## TG 18:1_18:2_25:0

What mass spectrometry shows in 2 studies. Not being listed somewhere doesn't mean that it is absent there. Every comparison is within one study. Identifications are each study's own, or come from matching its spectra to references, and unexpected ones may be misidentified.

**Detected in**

  blood plasma (Mus musculus) | 1 study
  inguinal adipose tissue (Mus musculus) | 1 study
  perigonadal adipose tissue (Mus musculus) | 1 study